== uhpA (Transcriptional regulatory protein UhpA) in Escherichia coli ==

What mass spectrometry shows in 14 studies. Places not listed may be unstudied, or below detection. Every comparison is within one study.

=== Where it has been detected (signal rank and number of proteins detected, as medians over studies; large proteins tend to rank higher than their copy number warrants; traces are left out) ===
- cultured cells; no. 1400 of 2500 (7 studies, 1200 to 1700)
- cultured cells (Escherichia coli with Escherichia virus T7); no. 1800 of 2700 (1 study)

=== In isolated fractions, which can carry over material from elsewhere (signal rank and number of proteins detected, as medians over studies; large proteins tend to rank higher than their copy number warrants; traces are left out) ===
- cultured cells, protein aggregates; no. 530 of 2400 (1 study)

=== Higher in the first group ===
- 90 min outgrowth vs stationary phase (0 min) — Escherichia coli K-12 cells growing in LB — 7.4× (n=2)
- evolved K4Me1 vs K4e parental strain, during mevalonate production — engineered formatotrophic Escherichia coli K4 strains carrying the mevalonate pathway plasmid — 3.7× (n=4)
- evolved K4Me2 vs K4e parental strain, during mevalonate production — engineered formatotrophic Escherichia coli K4 strains carrying the mevalonate pathway plasmid — 5.7× (n=4)
- evolved K4Me2 vs K4e parental strain — engineered formatotrophic Escherichia coli K4 strains — 14× (n=3)

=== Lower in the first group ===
- editing-deficient IleRS vs wild-type IleRS, both with clpB deletion and norvaline added — Escherichia coli K-12 cells — 1.6× (n=4)
- periplasmic hGH production (Hbp signal peptide) vs empty vector — Escherichia coli W3110 Δrha cells carrying a rhamnose-inducible expression vector, grown in LB — quantified only in empty vector (n=3)
- early stationary phase vs exponential phase — Escherichia coli K-12 DH5α cells grown in M9LB medium — 1.3× (n=3)
- glucose plus casamino acids vs glucose only, strain LY177 — Escherichia coli cells grown in M9 minimal medium — 1.6× (n=3)